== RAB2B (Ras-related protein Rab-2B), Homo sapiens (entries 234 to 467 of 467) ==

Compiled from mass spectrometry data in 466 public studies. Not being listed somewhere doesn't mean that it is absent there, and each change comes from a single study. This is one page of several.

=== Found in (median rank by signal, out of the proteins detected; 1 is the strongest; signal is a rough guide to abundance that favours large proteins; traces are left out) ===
* astrocytes (Homo sapiens with Severe acute respiratory syndrome coronavirus 2) [rank 3800 of 5600 (1 study)]
* iPSC-derived macrophages [rank 4100 of 6400 (2 studies, 2000 to 6100)]
* cardiac organoids [rank 4100 of 6600 (1 study)]
* dermal fibroblasts [rank 4100 of 6400 (3 studies, 2800 to 4900)]
* cultured cancer cells [rank 4700 of 8300 (1 study)]
* PANC-1 cells [rank 4500 of 7800 (3 studies, 4400 to 5000)]
* LNCaP cells [rank 4200 of 6600 (3 studies, 3200 to 5500)]
* A549-ACE2 cells [rank 4100 of 6300 (1 study)]
* vertebra bone marrow [rank 3800 of 5400 (1 study)]
* WM239A cells [rank 4400 of 7200 (1 study)]
* iPSC-derived cardiomyocytes [rank 4200 of 6500 (3 studies, 2700 to 4400)]
* lung tumor [rank 3900 of 5700 (2 studies, 3200 to 4600)]
* induced pluripotent stem cells [rank 4600 of 7900 (8 studies, middle half 3600 to 4900)]
* endothelial colony forming cells [rank 4700 of 8300 (1 study)]
* MCF10A cells [rank 4100 of 6300 (1 study)]
* K562 cells [rank 4600 of 7700 (5 studies, 1100 to 4700)]
* JJN-3 cells [rank 4800 of 8400 (1 study)]
* RKO cells [rank 4200 of 6300 (2 studies, 3500 to 4800)]
* SW1990 cells [rank 4400 of 7000 (1 study)]
* CD4+ T cells [rank 4600 of 7700 (2 studies, 4200 to 5000)]
* U2OS cells [rank 4400 of 7000 (4 studies, 3400 to 5100)]
* EA.hy926 cells [rank 4700 of 7900 (2 studies, 4100 to 5300)]
* peripheral blood leukemia cells [rank 4000 of 5800 (1 study)]
* liver spheroids [rank 4100 of 5900 (1 study)]
* SK-MEL-147 cells [rank 4800 of 8000 (1 study)]
* PSN1 cells [rank 5000 of 8900 (1 study)]
* organotypic epidermis [rank 4400 of 6700 (1 study)]
* LX-2 cells [rank 4600 of 7300 (2 studies, 4400 to 4800)]
* lymphoma cell lines [rank 5100 of 9100 (1 study)]
* HAP1 cells [rank 4600 of 7100 (4 studies, 3400 to 5400)]
* liver endothelial cells [rank 5000 of 8400 (1 study)]
* trophectoderm-like cells [rank 5000 of 8600 (1 study)]
* BT-20 cells [rank 4900 of 8100 (1 study)]
* embryoid bodies [rank 5300 of 9500 (1 study)]
* DAOY cells [rank 4600 of 7000 (1 study)]
* pericytes [rank 4400 of 6500 (1 study)]
* SU.86.86 cells [rank 4900 of 7900 (1 study)]
* cardiac endothelial cells [rank 5000 of 8400 (1 study)]
* pancreatic tumor [rank 5000 of 8200 (2 studies, 4600 to 5300)]
* LP-1 cells [rank 5000 of 8100 (1 study)]
* jejunal enteroids [rank 4500 of 6700 (1 study)]
* kidney tubular epithelial cells [rank 5300 of 9200 (1 study)]
* dermal microvascular endothelial cells [rank 4500 of 6500 (1 study)]
* intestinal organoid monolayers (Homo sapiens with microbial community) [rank 4400 of 6300 (1 study)]
* Huh7 cells (Homo sapiens with MERS coronavirus) [rank 4600 of 6900 (1 study)]
* Ramos cells [rank 4600 of 6800 (1 study)]
* Huh7 cells [rank 5500 of 9800 (3 studies, 5000 to 6700)]
* MEG-01 cells [rank 4800 of 7400 (1 study)]
* ovarian tumor [rank 4800 of 7300 (1 study)]
* SK-MEL-28 cells [rank 5900 of 11000 (1 study)]
* skin organoid epidermis [rank 4700 of 7100 (1 study)]
* T47D cells [rank 4700 of 6900 (1 study)]
* iPSC-derived retinal pigment epithelium [rank 4900 of 7600 (1 study)]
* SNU-C5 cells (Homo sapiens with Escherichia coli) [rank 5400 of 9100 (1 study)]
* QBI-293 cells [rank 4800 of 7000 (1 study)]
* aortic endothelial cells [rank 5300 of 8600 (1 study)]
* SNU-C5 cells [rank 5100 of 8000 (1 study)]
* brain endothelial cells [rank 5400 of 8500 (1 study)]
* mesenchymal stem cells [rank 5000 of 7500 (1 study)]
* leukemic stem/progenitor cells [rank 5100 of 7800 (1 study)]
* 1BR3-hTERT cells [rank 5000 of 7400 (1 study)]
* HUVEC [rank 5400 of 8500 (1 study)]
* lung endothelial cells [rank 5400 of 8500 (1 study)]
* gastric cancer cell lines [rank 5100 of 7500 (1 study)]
* OPM-2 cells [rank 5300 of 8100 (1 study)]
* H441 cells [rank 5200 of 7700 (2 studies, 5100 to 5400)]
* LM2 cells [rank 5100 of 7400 (1 study)]
* HCT116 cells [rank 5300 of 7800 (9 studies, middle half 4000 to 5500)]
* iPSC-derived astrocytes (Homo sapiens with JC polyomavirus) [rank 5200 of 7600 (1 study)]
* T-REx-293 cells [rank 5700 of 8900 (1 study)]
* HT-1080 cells [rank 5600 of 8500 (2 studies, 5100 to 6100)]
* kidney endothelial cells [rank 5600 of 8500 (1 study)]
* KYSE-270 cells [rank 5500 of 8300 (1 study)]
* MDA-MB-468 cells [rank 6400 of 11000 (1 study)]
* NCI-H1975 cells [rank 5500 of 7900 (1 study)]
* HEK293 Flp-In cells [rank 5700 of 8400 (1 study)]
* foreskin fibroblasts [rank 5900 of 8800 (1 study)]
* LS180 cells [rank 6700 of 11000 (1 study)]
* colorectal tumor [rank 6900 of 10000 (1 study)]

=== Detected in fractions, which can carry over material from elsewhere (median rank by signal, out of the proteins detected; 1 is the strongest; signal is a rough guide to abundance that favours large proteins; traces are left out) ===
* NB-EBC1 cells, plasma membrane [rank 110 of 5000 (1 study)]
* K562 cells, lysosomes [rank 110 of 3700 (1 study)]
* P493-6 cells, membranes [rank 100 of 2700 (1 study)]
* IMR-5 cells, plasma membrane [rank 150 of 4500 (1 study)]
* HEK293T cells, REEP5-positive ER membrane vesicles [rank 160 of 3700 (1 study)]
* SK-N-AS cells, plasma membrane [rank 170 of 4400 (1 study)]
* NBL-S cells, plasma membrane [rank 190 of 4800 (1 study)]
* NLF cells, plasma membrane [rank 190 of 4300 (1 study)]
* lung adenocarcinoma cell lines, membranes [rank 130 of 2200 (1 study)]
* SH-SY5Y cells, plasma membrane [rank 200 of 4600 (1 study)]
* SK-N-BE(2)-C cells, plasma membrane [rank 210 of 4900 (1 study)]
* Kelly cells, plasma membrane [rank 190 of 3400 (1 study)]
* NGP cells, plasma membrane [rank 280 of 5500 (1 study)]
* HEK293T cells, microsomes [rank 450 of 6400 (1 study)]
* K562 cells, lysosomal insoluble fraction [rank 370 of 3600 (1 study)]
* HEK293T cells, SEC61b-positive ER membrane vesicles [rank 280 of 1700 (1 study)]
* neuroblastoma xenograft, plasma membrane [rank 560 of 4300 (1 study)]
* urine, extracellular vesicles [rank 340 of 1300 (2 studies, 260 to 410)]
* SH-SY5Y cells, mitochondria [rank 600 of 3000 (1 study)]
* fibroblasts, organelles [rank 900 of 6700 (1 study)]
* fibroblasts, organelles (Homo sapiens with Murine respirovirus) [rank 900 of 6700 (1 study)]
* THP-1 macrophages, lipid droplets [rank 460 of 1600 (1 study)]
* rhabdomyosarcoma cells, membranes [rank 700 of 3300 (1 study)]
* MRC-5 cells, membranes [rank 520 of 1800 (2 studies, 230 to 820)]
* HEK293 cells, mitochondria [rank 1000 of 7000 (2 studies, 670 to 1400)]
* brain white matter, myelin [rank 850 of 4600 (1 study)]
* HCT116 cells, nucleus [rank 930 of 4700 (1 study)]
* nasal epithelial cells, mucus [rank 870 of 4000 (1 study)]
* bronchial epithelial cells, mucus [rank 910 of 4000 (1 study)]
* iPSC-derived motor neurons, synaptosomes [rank 980 of 3300 (1 study)]
* A549 cells, late endosomes (Homo sapiens with Influenza A virus) [rank 1500 of 7200 (1 study)]
* HEK293 cells, soluble fraction [rank 1200 of 4300 (1 study)]
* HBEC34-KT cells, culture medium [rank 1500 of 5000 (1 study)]

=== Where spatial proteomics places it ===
* endoplasmic reticulum [MRC-5 cells, THP-1 cells, A549 cells]
* Golgi apparatus, including endosome and lysosome [MCF7 cells, NCI-H322 cells, U251 cells]

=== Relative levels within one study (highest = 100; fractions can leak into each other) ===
* thyroid cancer cells 100, bone cancer cell lines 82, biliary tract cancer cell lines 76, central nervous system cancer cell lines 74, down to haematopoietic and lymphoid cancer cell lines 37
* HCC70 cells 100, BT-549 cells 80, HCC1187 cells 73, MCF7 cells 71, down to SK-BR-3 cells 48
* NALM-16 cells 100, Jurkat cells 92, TALL-104 cells 87, COG-LL-394h cells 86, down to P12-ICHIKAWA cells 46
* COR-L24 cells 100, TT cells 76, SU.86.86 cells 24, KYSE-270 cells 15
* RPE1 cells 100, U2OS cells 81, HCT116 cells 61, HEK293T cells 53
* MOLM-16 cells 100, NOMO-1 cells 50, K562 cells 40
* fractions of HEK293T cells: REEP5-positive ER membrane vesicles 100, microsomes 29, whole 10
* fractions of HEK293T cells: SEC61b-positive ER membrane vesicles 100, microsomes 54, whole 22

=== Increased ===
* extracellular vesicles isolated from human amniotic fluid | term vs second trimester gestation | 2.9× (n=6)
* human cerebral organoids derived from stem cells | day 43 vs day 0 of differentiation | 1.5× (n=4)
* human cerebral organoids derived from stem cells | day 70 vs day 0 of differentiation | 1.9× (n=4)
* human cerebral organoids derived from stem cells | day 120 vs day 0 of differentiation | 1.8× (n=4)
* 10-week cortical organoids differentiated from human induced pluripotent stem cells vs human induced pluripotent stem cells (UCLiOO017-A-1 line) | cortical organoids (IDMA medium) vs undifferentiated iPSCs | 4.3× (n=3)
* 10-week cortical organoids differentiated from human induced pluripotent stem cells vs human induced pluripotent stem cells (UCLiOO017-A-1 line) | cortical organoids (BrainPhys medium) vs undifferentiated iPSCs | 3.4× (n=3)
* cultured human cells (FamC set) | Torin plus ATR inhibitor vs Torin alone | 1.3× (n=4)
* human neural stem cells differentiated in culture for 14 days vs human neural stem cells in culture | 14 days of differentiation (PBS) vs undifferentiated | 2.2× (n=3)
* human neocortex-derived neuroepithelial stem cell cultures | 30 days of differentiation vs undifferentiated stem cells | 1.8× (n=3)
* human neocortex-derived neuroepithelial stem cell cultures | 90 days of differentiation vs undifferentiated stem cells | 1.9× (n=3)
* human neocortex-derived neuroepithelial stem cell cultures | 120 days of differentiation vs undifferentiated stem cells | 1.9× (n=2)
* adipocytes differentiated in culture from stromal vascular fraction cells of human subcutaneous adipose tissue | rosiglitazone vs solvent control | 2.2× (n=7)
* embryoid bodies differentiated from human hi12 iPSCs vs human hi12 induced pluripotent stem cells | embryoid bodies vs iPSCs | 1.6× (n=3)
* embryoid bodies differentiated from human H9 embryonic stem cells vs human H9 embryonic stem cells | embryoid body differentiation vs undifferentiated stem cells | 1.5× (n=3)
* FACS-sorted erythroid cells from in vitro differentiation of human CD34+ hematopoietic stem and progenitor cells | orthochromatic stage vs polychromatophilic stage | 2.6× (n=4)
* human HEK293 cells | SDHA knockout vs control | 1.6× (n=3)
* human HEK293T cells | chronic heat stress 39 °C for 4 days vs 37 °C, wild type | 1.9× (n=3)
* human HEK293T cells | chronic heat stress 39 °C for 1 day vs 37 °C, Hsp90α knockout | 1.9× (n=3)
* human HEK293T cells | chronic heat stress 39 °C for 4 days vs 37 °C, Hsp90α knockout | 2.2× (n=3)
* human HEK293T cells | chronic heat stress 39 °C for 4 days vs 37 °C, Hsp90β knockout | 2× (n=3)
* human Hs578T breast cancer cells | CD44 siRNA knockdown vs control | 1.3× (n=3)
* human HT29 colorectal cancer cells | PHD2 and GSTP1 double knockout vs control | 1.8× (n=3)
* NP-40-insoluble fraction of human IMR90 lung fibroblasts | replicative senescent vs proliferative, both ATP-supplemented | 2.2× (n=4)
* proliferative early-passage human IMR90 lung fibroblasts | Inflachromene (5 days) vs untreated | 1.6× (n=3)
* proliferative early-passage human IMR90 lung fibroblasts | serum starvation (0.01% FBS, 1 day) vs complete medium | 1.6× (n=3)
* human hiPSC-derived Ngn2-induced neurons vs human hiPSCs | Ngn2-induced neurons (18 days) vs hiPSCs | 4.9× (n=2)
* H9 human embryonic stem cells differentiating into induced neurons by NGN2 induction | day 6 vs day 0 of neuronal differentiation | 1.4× (n=2)
* H9 human embryonic stem cells differentiating into induced neurons by NGN2 induction | day 8 vs day 0 of neuronal differentiation | 2.1× (n=2)
* H9 human embryonic stem cells differentiating into induced neurons by NGN2 induction | day 10 vs day 0 of neuronal differentiation | 2.3× (n=2)
* H9 human embryonic stem cells differentiating into induced neurons by NGN2 induction | day 12 vs day 0 of neuronal differentiation | 2.5× (n=2)
* human iPSC-derived NGN2-induced glial-free excitatory neurons (igNeurons) differentiated from iPSCs | 9 days of differentiation vs undifferentiated iPSCs | 15× (n=3)
* human iPSC-derived NGN2-induced glial-free excitatory neurons (igNeurons) differentiated from iPSCs | day 40 neurons vs undifferentiated iPSCs | 20× (n=3)
* human iPSC-derived cells carrying doxycycline-inducible NGN2, cultured feeder-free | day 7 of neuronal induction vs undifferentiated iPSCs | quantified only in Day 7 neurons (n=3)
* human iPSC-derived cells carrying doxycycline-inducible NGN2, cultured feeder-free | day 14 of neuronal induction vs undifferentiated iPSCs | quantified only in Day 14 neurons (n=3)
* human KOLF2.1J iPSCs differentiated into neurons in culture | day 3 of neuronal differentiation vs undifferentiated iPSCs | 1.6× (n=5)
* human KOLF2.1J iPSCs differentiated into neurons in culture | day 7 of neuronal differentiation vs undifferentiated iPSCs | 6.7× (n=5)
* human KOLF2.1J iPSCs differentiated into neurons in culture | day 10 of neuronal differentiation vs undifferentiated iPSCs | 7.7× (n=5)
* human KOLF2.1J iPSCs differentiated into neurons in culture | day 14 of neuronal differentiation vs undifferentiated iPSCs | 8.5× (n=5); this study has 2 more such comparisons
* human NGN3-inducible iPSC-derived neurons (NGN3m line) differentiated in culture | day 3 vs day 0 of doxycycline-induced NGN3 differentiation | 1.5× (n=3)
* human NGN3-inducible iPSC-derived neurons (NGN3m line) differentiated in culture | day 5 vs day 0 of doxycycline-induced NGN3 differentiation | 3.8× (n=3)
* human NGN3-inducible iPSC-derived neurons (NGN3m line) differentiated in culture | day 5 vs day 3 of doxycycline-induced NGN3 differentiation | 2.4× (n=3)
* human Ff-I01 iPSCs differentiated into hepatocyte-like cells in 2D culture | day 4 of differentiation vs day 0 iPSCs | 1.6× (n=2)
* human Ff-I01 iPSCs differentiated into hepatocyte-like cells in 2D culture | day 7 of differentiation vs day 0 iPSCs | 1.6× (n=3)
* human Ff-I01 iPSCs differentiated into hepatocyte-like cells in 2D culture | day 9 of differentiation vs day 0 iPSCs | 1.4× (n=3)
* human Ff-I01 iPSCs differentiated into hepatocyte-like cells in 2D culture | day 11 of differentiation vs day 0 iPSCs | 1.4× (n=3)
* human Ff-I01 iPSCs differentiated into hepatocyte-like cells in 2D culture | day 13 of differentiation vs day 0 iPSCs | 1.4× (n=3)
* lysosomes isolated by Lyso-IP from human K562 CRISPRi cells (total lysosomal extract) | MYLIP knockdown vs non-targeting control | 1.3× (n=3)
* human LNCaP prostate cancer cells vs human RWPE-1 benign prostate epithelial cells | LNCaP prostate cancer cells vs benign RWPE-1 cells, both in MEM | 1.9× (n=3)
* human LNCaP cells grown in charcoal-stripped serum medium | 10 nM R1881 vs ethanol vehicle | 1.7× (n=3)
* human LUHMES cells differentiated towards neurons in culture | day 15 of differentiation vs day 0, wild type | 13× (n=3)
* membrane proteins from human lung adenocarcinoma cell lines | CL1-5 cell line vs CL1-0 cell line | 1.6× (n=3)
* human MCF10A cells | TGF-β1 (10 days) vs untreated | 1.5× (n=2)
* human MCF-7 breast cancer cells FACS-sorted from 3D spheroids | co-culture with neural progenitor cells vs spheroids alone | 1.3× (n=4)
* human MDA-MB-231 breast cancer cells | palbociclib (7 days) vs DMSO, in serum-containing medium | 1.9× (n=2)
* human MDA-MB-231 breast cancer cells | palbociclib (7 days) vs DMSO, serum-free medium for the last 24 h | 1.7× (n=3)
* human MiaPaCa-2 pancreatic cancer cells | WEHI-092 (10 µM, 24 h) vs DMSO | 2.1× (n=5)
* iPSC-derived neural stem cells from human donors | 3D neurosphere culture vs 2D monolayer culture | 1.9× (n=5)
* human OMM2.5 uveal melanoma cells expressing Cas9 with a doxycycline-inducible CDS2 sgRNA | doxycycline-induced CDS2 knockout vs DMSO vehicle | 1.3× (n=3)
* human PANC-1 pancreatic cancer cells | PRLX-93936 (500 nM, 10 h) vs DMSO | 1.8× (n=3)
* human PaTu-8902 pancreatic cancer cells | 500 nM brequinar (7 days) vs DMSO | 1.3× (n=3)
* human ReNcell neural stem cells differentiated into neurons | day 3 vs day 0 of neuronal induction, 2D culture | 1.8× (n=2)
* human ReNcell neural stem cells differentiated into neurons | day 8 vs day 0 of neuronal induction, 2D culture | 1.8× (n=2)
* in vitro differentiated human SGBS adipocytes | rosiglitazone vs DMSO (4 days) | 1.5× (n=4)
* in vitro differentiated human SGBS adipocytes | rosiglitazone vs DMSO (8 days) | 1.7× (n=3)
* human SH-SY5Y neuroblastoma cells | differentiated vs undifferentiated, wild type | 1.8× (n=3)
* human SH-SY5Y neuroblastoma cells | heterozygous USP7 knockout vs wild type, undifferentiated | 1.5× (n=3)
* human SH-SY5Y neuroblastoma cells | retinoic acid in 3% FBS for 6 days vs undifferentiated | 1.5× (n=3)
* human SKOV3-IP1 ovarian cancer cells | 500 nM decitabine vs untreated | 2.3× (n=3)
* human pluripotent stem cells differentiating into cerebral organoids | 8 days vs 0 min of differentiation | 1.4× (n=4)
* human SW1222 colorectal cancer cells | acidic pH 6.4 vs pH 7.4, both in hypoxia | 1.9× (n=3)
* intact dorsal forebrain-enriched telencephalic organoids grown from human H9 embryonic stem cells | day 60 vs day 40 | 1.4× (n=3)
* PMA-differentiated human THP-1 macrophages | MVA infection (12 h) vs mock-infected (12 h) | 1.3× (n=2)
* PMA-differentiated human THP-1 macrophages vs human THP-1 cells | PMA-differentiated M0 macrophages vs undifferentiated THP-1 monocytes | 2.2× (n=3)
* small extracellular vesicles from human triple-negative breast cancer cells | chloroquine vs untreated | 1.3× (n=3)
* human U1 promonocytic cells latently infected with HIV-1 | DON plus prostratin vs untreated | 1.3× (n=3)
* human U251 glioblastoma cells under continuous temozolomide treatment | temozolomide for 3 days vs untreated | 1.6× (n=5)
* human U251 glioblastoma cells under continuous temozolomide treatment | temozolomide for 6 days vs untreated | 2.1× (n=5)
* human U251 glioblastoma cells under continuous temozolomide treatment | temozolomide for 10 days vs untreated | 2.2× (n=5)

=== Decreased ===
* primary human brain astrocytes cultured from healthy cortical tissue | SARS-CoV-2 infection vs mock | 1.4× (n=3)
* primary B cells isolated from human peripheral blood and cultured | EBV infection (4 days) vs uninfected | 1.5× (n=3)
* primary B cells isolated from human peripheral blood and cultured | EBV infection (7 days) vs uninfected | 1.5× (n=3)
* human Calu-3 cells | SARS-CoV-2 infection (24 h) vs mock | 1.3× (n=3)
* human FreeStyle 293-F (HEK293) suspension cells | AAV5 triple transfection (72 h) vs mock transfection | 2× (n=3)
* human HT-1080 cells | NCGC-6782 (1 µM, 24 h) vs DMSO | 1.6× (n=4)
* day-12 induced neurons derived from human H9 embryonic stem cells | ATG12 knockout vs wild type | 1.5× (n=4)
* human H9 embryonic stem cell-derived induced neurons at day 20 of differentiation | ATG12 knockout vs wild type | 1.4× (n=4)
* laser-microdissected inner epidermis (excluding stratum corneum) of human skin biopsies | lesional psoriasis skin vs healthy control skin | 1.7× (n=8)
* human MDA-MB-231 breast cancer cells | actinomycin D (18 h) vs untreated | quantified only in untreated (n=5)
* human PC-3 prostate cancer cells | long-term zinc treatment vs untreated | 2× (n=3)
* human induced pluripotent stem cell-derived retinal pigment epithelium monolayers | 48 h after enzymatic dissociation vs undissociated monolayer | 1.4× (n=3)
* human RPE1 cells arrested in G1 with palbociclib | enlarged cells vs contact-inhibited cells, both in palbociclib for 6 days | 1.3× (n=3)

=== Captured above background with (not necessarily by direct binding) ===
* streptavidin pull-downs of APEX2-biotinylated proteins from human HEK293T cells | lysosomal APEX2 (LAMP1) vs cytosolic APEX2 (NES) | 2.9× (n=3)
* streptavidin pull-downs of APEX2-biotinylated proteins from human HEK293T cells | late endosome/lysosome APEX2 (LAMTOR1) vs cytosolic APEX2 (NES) | 4.7× (n=3)
* anti-FLAG pull-downs from mitochondria of human HEK293T cells | TOMM22-FLAG pull-down vs empty vector pull-down, both after tBu-PhoX crosslinking | 3.6× (n=5)
* StcE E447D mucin pull-downs from human OVCAR-3 ovarian cancer cell lysate vs human OVCAR-3 ovarian cancer cell lysate | StcE E447D pull-down vs unenriched lysate | 37× (n=3)
* biotin-azide Neutravidin pull-downs of photo-crosslinked probe-labelled proteins from human SJSA-1 cells | OP-1 probe (10 µM) vs null probe (20 µM) | quantified only in OP-1 probe (n=4)
* biotin-azide Neutravidin pull-downs of photo-crosslinked probe-labelled proteins from human SJSA-1 cells | PP-2 probe (5 µM) vs null probe (20 µM) | quantified only in PP-2 probe (n=4)

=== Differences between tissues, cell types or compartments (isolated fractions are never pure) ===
* Homo sapiens A549 cells | late vs early endosomes, infected without amphotericin B | 1.8× higher (n=3)
* extracellular vesicles isolated by density gradient from postmortem brain tissue of individuals with Alzheimer's disease | density fraction 7 (mitochondria-enriched EVs) vs fraction 4 (endo-lysosomal-enriched EVs) | 2.9× lower (n=8)
* extracellular vesicles isolated by density gradient from postmortem brain tissue of individuals with Alzheimer's disease | density fraction 8 vs fraction 1 | 4.3× lower (n=5)
* Homo sapiens CD4+ T cells | membrane/organelle fraction vs cytosol, resting cells | 3.7× higher (n=3)
* human HEK293T cells expressing cleavable epitope-tagged REEP5 | microsomes vs cell lysate | 2.7× higher (n=3)
* human HEK293T cells expressing cleavable epitope-tagged SEC61b | microsomes vs cell lysate | 2.3× higher (n=3)
* Homo sapiens | HepG2 cells vs PH5CH hepatocytes | 2.1× higher (n=3)
* extracellular vesicles from conditioned medium of human Jurkat cells | 100,000 g pellet vs 10,000 g pellet | 1.7× higher (n=3)
* Homo sapiens | hSYN1::dTomato+ neurons vs SOX2::EGFP+ progenitors at day 40 | 1.8× higher (n=3)
* Homo sapiens | hSYN1::dTomato+ neurons vs SOX2::EGFP+ progenitors at day 60 | 1.4× higher (n=3)
* Homo sapiens | hSYN1::dTomato+ neurons vs SOX2::EGFP+ progenitors at day 90 | 1.4× higher (n=3)
* Homo sapiens | hSYN1::dTomato+ neurons vs SOX2::EGFP+ progenitors at day 120 | 1.4× higher (n=3)
* Homo sapiens | islets vs exocrine tissue, non-pregnant | 3.4× higher (n=6)
* Homo sapiens | fibroblast-like synoviocytes vs mesenchymal stromal cells | 1.7× lower (n=5)

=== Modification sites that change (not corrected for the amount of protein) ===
* S192 phosphorylation (Q8WUD1): human ML-1 cells | 10% serum (10 min) vs untreated | 14× higher (n=4)